== TRIP6, Thyroid receptor-interacting protein 6, Homo sapiens (entries 1 to 234 of 702) ==

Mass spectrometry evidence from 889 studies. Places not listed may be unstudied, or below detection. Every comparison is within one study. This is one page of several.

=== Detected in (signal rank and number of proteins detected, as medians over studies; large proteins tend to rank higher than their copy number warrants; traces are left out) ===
- ACHN cells  rank 330 of 3400 (1 study)
- SCC13 cells  rank 450 of 4400 (1 study)
- A-498 cells  rank 550 of 5300 (2 studies, 220 to 890)
- dental pulp stem cells  rank 500 of 4400 (1 study)
- SW48 cells  rank 470 of 3400 (1 study)
- HPDE cells  rank 410 of 2500 (1 study)
- lentoid bodies  rank 850 of 8700 (1 study)
- bronchial epithelial cells (Homo sapiens with Severe acute respiratory syndrome coronavirus 2)  rank 680 of 5400 (1 study)
- bronchial epithelial cells (Homo sapiens with Severe acute respiratory syndrome-related coronavirus)  rank 690 of 5400 (1 study)
- Panc 10.05 cells  rank 700 of 5500 (1 study)
- epithelial cells  rank 520 of 2900 (1 study)
- MRC-5 cells  rank 750 of 5900 (1 study)
- 1321N1 cells  rank 1000 of 11000 (1 study)
- GAMG cells  rank 840 of 7000 (2 studies, 730 to 950)
- BT40 cells  rank 690 of 4600 (1 study)
- NCI-H292 cells  rank 780 of 6000 (1 study)
- low-grade serous ovarian carcinoma cell lines  rank 750 of 5500 (1 study)
- SW1990 cells  rank 850 of 7000 (1 study)
- NCH82 cells  rank 520 of 2600 (1 study)
- LM3 cells  rank 750 of 5300 (1 study)
- MRC-5 cells (Homo sapiens with Simian adenovirus Y25 with Severe acute respiratory syndrome coronavirus 2)  rank 800 of 5900 (1 study)
- BxPC-3 cells  rank 610 of 3300 (3 studies, 340 to 620)
- U251 cells  rank 800 of 5400 (3 studies, 790 to 890)
- HMEC-1 cells  rank 640 of 3300 (1 study)
- MD55A3 cells  rank 980 of 7700 (1 study)
- HCCLM3 cells  rank 860 of 5800 (1 study)
- U-87 MG cells  rank 980 of 7400 (3 studies, 860 to 1900)
- HBEC3-KT cells  rank 780 of 4600 (1 study)
- LX-2 cells  rank 980 of 7300 (2 studies, 950 to 1000)
- 786-O cells  rank 540 of 2200 (1 study)
- HEK293T cells (Homo sapiens with Human immunodeficiency virus 1)  rank 330 of 800 (1 study)
- MCF7 and T47D cells  rank 1000 of 7400 (1 study)
- OV81.2 cells  rank 1000 of 7200 (1 study)
- bone marrow mesenchymal stromal cells  rank 950 of 5800 (1 study)
- RKO cells  rank 900 of 5200 (9 studies, middle half 600 to 1600)
- DKFZ-BT40 cells  rank 930 of 5600 (1 study)
- SCaBER cells  rank 910 of 5400 (1 study)
- SK-MEL-239 cells  rank 860 of 4700 (1 study)
- dermal fibroblasts  rank 950 of 5700 (9 studies, middle half 900 to 1600)
- N/TERT keratinocytes  rank 870 of 4700 (1 study)
- head and neck squamous cell carcinoma tumor  rank 1200 of 9200 (1 study)
- IMR-90 cells  rank 1100 of 7500 (1 study)
- H1975 cells  rank 730 of 3000 (1 study)
- DAOY cells  rank 1000 of 5900 (2 studies, 890 to 1200)
- BJ-5ta cells  rank 1100 of 6400 (1 study)
- Caki-1 cells  rank 780 of 3400 (1 study)
- 92-1 cells  rank 730 of 2900 (1 study)
- internal thoracic artery endothelial cells  rank 740 of 3000 (1 study)
- A431/CCKBR cells  rank 810 of 3500 (1 study)
- NT2-D1 cells  rank 950 of 4800 (1 study)
- WM-266-4 cells  rank 680 of 2500 (1 study)
- KURAMOCHI cells  rank 980 of 5100 (1 study)
- PL45 cells  rank 690 of 2500 (1 study)
- Caki-2 cells  rank 790 of 3300 (1 study)
- cultured breast cell line  rank 1200 of 6900 (1 study)
- glomerulus  rank 600 of 1900 (3 studies, 600 to 2000)
- RPE1 cells  rank 870 of 3800 (4 studies, 840 to 1800)
- HFFF2 cells  rank 1200 of 6700 (1 study)
- SaOS-2 cells  rank 1000 of 5400 (2 studies, 800 to 1300)
- HPAF-II cells  rank 740 of 2700 (3 studies, 550 to 1200)
- glomeruli  rank 890 of 3800 (2 studies, 680 to 1100)
- PNT1A cells  rank 1000 of 5300 (1 study)
- H4 cells  rank 1000 of 5100 (1 study)
- UPMM3 cells  rank 840 of 3200 (1 study)
- femoral artery  rank 900 of 3600 (1 study)
- HaCaT cells  rank 930 of 3900 (7 studies, 320 to 1900)
- gingival fibroblasts (Homo sapiens with Human alphaherpesvirus 1)  rank 1100 of 5200 (1 study)
- H292 cells  rank 620 of 1700 (1 study)
- QBI-293 cells  rank 1300 of 7000 (1 study)
- colon cancer cells  rank 1200 of 6100 (1 study)
- synovial fibroblasts  rank 1200 of 6000 (1 study)
- low-grade serous ovarian cancer cells  rank 930 of 3400 (1 study)
- hTERT RPE-1 cells  rank 1400 of 7100 (3 studies, 840 to 1600)
- HFF-1 cells (Homo sapiens with Monkeypox virus)  rank 890 of 3000 (1 study)
- HK-2 cells (Homo sapiens with Severe acute respiratory syndrome coronavirus 2)  rank 1100 of 4300 (1 study)
- HUVEC-CS cells  rank 1300 of 5900 (1 study)
- SUIT-2 cells  rank 810 of 2500 (1 study)
- HFFF-TERT fibroblasts (Homo sapiens with Human betaherpesvirus 5)  rank 1400 of 7000 (2 studies, 1300 to 1400)
- bladder cancer cell lines  rank 1200 of 4900 (1 study)
- OCI-AML3 cells  rank 1100 of 4300 (3 studies, 640 to 1400)
- carotid artery  rank 780 of 2200 (1 study)
- AC16 cells (Homo sapiens with Severe acute respiratory syndrome coronavirus 2)  rank 1100 of 4400 (1 study)
- EBC-1 cells  rank 1400 of 7100 (1 study)
- mesangial cells  rank 1400 of 6800 (1 study)
- mesenchymal stem cells  rank 1400 of 6300 (3 studies, 1100 to 1400)
- UPMM2 cells  rank 940 of 3000 (1 study)
- H9 embryonic stem cells  rank 1200 of 4600 (1 study)
- CaOV3 cells  rank 1200 of 5000 (1 study)
- SQ20B cells  rank 990 of 3200 (1 study)
- lens  rank 550 of 980 (1 study)
- hepatic stellate cells  rank 1400 of 6400 (1 study)
- H226 cells  rank 990 of 3100 (1 study)
- fibroblasts (Homo sapiens with human cytomegalovirus)  rank 1500 of 6600 (1 study)
- RCC4 cells  rank 1400 of 6300 (1 study)
- meibomian gland carcinoma cells  rank 1100 of 3800 (1 study)
- LM2 cells  rank 1500 of 7400 (1 study)
- melanoma tumor  rank 940 of 2700 (1 study)
- MO3.13 cells  rank 890 of 2400 (2 studies, 260 to 1500)
- ACH-3P cells  rank 920 of 2600 (1 study)
- NCI-H1975 cells  rank 1300 of 5500 (2 studies, 800 to 1900)
- SUM159PT cells  rank 1400 of 5600 (5 studies, 640 to 2900)
- HEK293A cells  rank 1200 of 4400 (1 study)
- T24 cells  rank 1600 of 7700 (2 studies, 1500 to 1700)
- NT2 cells  rank 1400 of 6100 (2 studies, 1000 to 1800)
- AC16 cells  rank 1500 of 6500 (2 studies, 1200 to 1800)
- skin fibroblasts  rank 1200 of 4100 (9 studies, middle half 770 to 1300)
- liver sinusoidal endothelial cells  rank 1500 of 6800 (1 study)
- A549-ACE2 cells (Homo sapiens with Severe acute respiratory syndrome-related coronavirus)  rank 1400 of 5700 (1 study)
- epidermis of skin equivalent  rank 1100 of 3700 (1 study)
- 1BR3-hTERT cells  rank 1600 of 7400 (1 study)
- coronary artery endothelial cells  rank 1200 of 3900 (4 studies, 800 to 2300)
- anterior lens capsule  rank 1400 of 5500 (1 study)
- induced pluripotent stem cells  rank 1700 of 7300 (17 studies, middle half 1500 to 2000)
- Ewing sarcoma cells  rank 1700 of 7300 (1 study)
- HFF-1 cells  rank 1300 of 4700 (4 studies, 900 to 1900)
- glioblastoma cells  rank 1600 of 6800 (4 studies, 840 to 2200)
- KGN cells  rank 1200 of 4100 (3 studies, 1100 to 1800)
- HT-1080 cells  rank 1400 of 5000 (5 studies, 1000 to 2100)
- Tig120 fibroblasts  rank 1100 of 3500 (1 study)
- HFFF-TERT fibroblasts  rank 1600 of 6900 (2 studies, 1100 to 2100)
- HPNE cells  rank 1400 of 4900 (1 study)
- HFFF-TERT fibroblasts (Homo sapiens with Vaccinia virus)  rank 1700 of 6900 (2 studies, 1200 to 2200)
- cultured adipocytes  rank 1500 of 6000 (1 study)
- OMM2.3 cells  rank 1100 of 3300 (1 study)
- OVSAHO cells  rank 1400 of 5000 (1 study)
- A673 cells  rank 1500 of 5900 (2 studies, 1100 to 2000)
- triple-negative breast cancer cells  rank 960 of 2300 (1 study)
- UPMD2 cells  rank 1100 of 3200 (1 study)
- K562 cells  rank 1600 of 5900 (23 studies, middle half 990 to 1900)
- SNU-C5 cells (Homo sapiens with Escherichia coli)  rank 1900 of 9100 (1 study)
- bone marrow mesenchymal progenitor cells  rank 1200 of 3500 (1 study)
- patient-derived glioblastoma cells  rank 1300 of 4100 (1 study)
- LN-229 cells  rank 1100 of 2900 (1 study)
- ARPE-19 cells  rank 1600 of 6600 (2 studies, 1500 to 1800)
- HL-60 cells  rank 1500 of 5400 (5 studies, 960 to 2000)
- ovarian clear cell carcinoma cells  rank 1600 of 6100 (1 study)
- pericytes  rank 1600 of 6500 (1 study)
- PANC-1 and stellate cell co-culture  rank 960 of 2200 (1 study)
- endothelial cells  rank 1400 of 4300 (1 study)
- Hs 766T cells  rank 1000 of 2400 (2 studies, 870 to 1200)
- OECM-1 cells  rank 1700 of 6700 (1 study)
- pancreatic ductal adenocarcinoma cells  rank 780 of 1400 (1 study)
- OE33 cells  rank 1400 of 4600 (2 studies, 640 to 2200)
- kidney tubules  rank 1500 of 5000 (1 study)
- DKFZ-BT66 cells  rank 1600 of 5700 (1 study)
- Patu-T cells  rank 1100 of 2800 (1 study)
- ERα-CALUX cells  rank 1400 of 4700 (1 study)
- H1792 cells  rank 1100 of 2900 (1 study)
- SK-MEL-28 cells  rank 2200 of 11000 (1 study)
- organotypic epidermis  rank 1700 of 6700 (1 study)
- intrahepatic cholangiocarcinoma cell lines  rank 1100 of 2700 (1 study)
- H441 cells  rank 1900 of 7600 (3 studies, 1900 to 2000)
- epidermis  rank 1100 of 2400 (2 studies, 710 to 1400)
- HEK293 Flp-In cells  rank 2000 of 8400 (1 study)
- imBMEP-A cells  rank 1300 of 3500 (1 study)
- iPSC-derived myoblasts  rank 1600 of 5700 (1 study)
- MCF10A cells  rank 1600 of 5600 (9 studies, middle half 1300 to 2000)
- AML cells  rank 1600 of 5700 (3 studies, 1500 to 2700)
- MCF-7 cells  rank 1400 of 4200 (29 studies, middle half 900 to 1900)
- tumor  rank 1700 of 6200 (1 study)
- lung  rank 1500 of 4700 (7 studies, 1200 to 3100)
- lung microvascular endothelial cells  rank 1500 of 4600 (1 study)
- subcutaneous adipose tissue  rank 1500 of 4800 (2 studies, 1000 to 2000)
- RPTEC/TERT1 cells  rank 1300 of 3300 (2 studies, 1000 to 1500)
- SK-BR-3 cells  rank 1600 of 5600 (3 studies, 820 to 3400)
- Flp-In T-REx 293 cells  rank 2000 of 8300 (1 study)
- bronchial epithelial cells  rank 1500 of 4600 (2 studies, 560 to 2400)
- trophectoderm stem cells  rank 1200 of 3000 (1 study)
- HCT116 cells  rank 1600 of 5400 (32 studies, middle half 1400 to 2100)
- HFE145 cells  rank 1100 of 2400 (1 study)
- urothelial cells (Homo sapiens with BK polyomavirus)  rank 1900 of 7500 (1 study)
- OMM2.5 cells  rank 1300 of 3400 (1 study)
- keratinocytes  rank 1400 of 4100 (6 studies, 380 to 2300)
- BEAS-2B cells  rank 1600 of 5100 (2 studies, 1500 to 1700)
- liver endothelial cells  rank 2100 of 8400 (1 study)
- OVCAR-8 cells  rank 1700 of 6000 (3 studies, 1300 to 2800)
- HaCaT cells (Homo sapiens with Human alphaherpesvirus 1)  rank 1700 of 5800 (1 study)
- WPMY-1 cells  rank 1200 of 3100 (1 study)
- MDA-MB-436 cells  rank 910 of 1600 (1 study)
- pancreatic tumor  rank 1600 of 5100 (4 studies, 1500 to 2500)
- PLB-985 cells  rank 1700 of 5900 (1 study)
- fibroblasts (Homo sapiens with Murine respirovirus)  rank 1900 of 7300 (1 study)
- HFFF2 cells (Homo sapiens with Human betaherpesvirus 5)  rank 1900 of 6800 (1 study)
- SK-HEP-1 cells  rank 1400 of 3600 (1 study)
- SNU-C5 cells  rank 2000 of 8000 (1 study)
- urothelial cells  rank 2000 of 7500 (1 study)
- myoblasts (Homo sapiens with Zika virus)  rank 1300 of 3300 (1 study)
- astrocytes  rank 1400 of 4000 (3 studies, 1200 to 2300)
- alveolar type 2 epithelial cells  rank 1200 of 2600 (1 study)
- NCM460 cells  rank 850 of 1300 (1 study)
- cancer cell lines  rank 1900 of 6900 (2 studies, 1200 to 2700)
- JSQ-3 cells  rank 1300 of 3300 (1 study)
- myoblasts  rank 1400 of 3400 (1 study)
- aortic endothelial cells  rank 1800 of 6100 (2 studies, 1700 to 1900)
- cervical squamous cell carcinoma cells  rank 1900 of 6300 (1 study)
- Huh7 cells  rank 2000 of 7400 (9 studies, middle half 2000 to 3300)
- cancer-associated fibroblasts  rank 1900 of 6700 (2 studies, 1900 to 2000)
- aortic valve  rank 1400 of 3800 (1 study)
- ECRF24 cells  rank 1300 of 3300 (1 study)
- glioma stem cells  rank 2000 of 7000 (3 studies, 1400 to 3100)
- brain endothelial cells  rank 2200 of 8500 (1 study)
- carotid atherosclerotic plaque  rank 1600 of 4400 (1 study)
- foreskin fibroblasts  rank 1300 of 3000 (3 studies, 720 to 1600)
- THP-1 cells  rank 1800 of 5900 (13 studies, middle half 1700 to 2600)
- metastatic tumor  rank 1100 of 2100 (1 study)
- A431 cells  rank 2100 of 7900 (3 studies, 1800 to 3000)
- kidney  rank 1600 of 4200 (4 studies, 1500 to 3200)
- Capan-2 cells  rank 1200 of 2400 (3 studies, 740 to 1600)
- myotubes  rank 1700 of 4800 (1 study)
- BeWo b30 cells  rank 1500 of 4000 (1 study)
- cardiac endothelial cells  rank 2200 of 8400 (1 study)
- kidney endothelial cells  rank 2200 of 8500 (1 study)
- skin tumor  rank 2000 of 6500 (1 study)
- iPSC-derived cardiomyocyte differentiation culture  rank 1600 of 4400 (1 study)
- NCI-H1650 cells  rank 1400 of 3300 (1 study)
- SK-MEL-147 cells  rank 2200 of 8000 (1 study)
- ES-2 cells  rank 1700 of 4800 (1 study)
- hCMEC/D3 cells  rank 1800 of 5500 (2 studies, 1700 to 1900)
- fibroblasts  rank 2000 of 6800 (5 studies, 1900 to 2500)
- infrarenal aorta  rank 1200 of 2300 (1 study)
- ovarian tumor  rank 2100 of 7300 (3 studies, 2000 to 2500)
- left atrium  rank 1800 of 5300 (1 study)
- BT-20 cells  rank 2200 of 8100 (1 study)
- Hep3B2.1-7 cells  rank 2000 of 6600 (1 study)
- blood outgrowth endothelial cells  rank 2300 of 8300 (1 study)
- right atrium  rank 1800 of 5200 (2 studies)
- ChiPS4 cells  rank 1600 of 3900 (1 study)
- CD34+ hematopoietic stem/progenitor cells  rank 2100 of 7000 (1 study)
- adrenal gland  rank 2100 of 6900 (2 studies, 1500 to 2700)
- synovial membrane  rank 2100 of 7000 (1 study)
- HEK293 cells  rank 2000 of 6000 (44 studies, middle half 1500 to 2900)
- urinary bladder  rank 1700 of 4600 (1 study)
- glioblastoma tumor  rank 1400 of 3100 (1 study)
- olfactory neuroepithelial cells  rank 1400 of 2900 (1 study)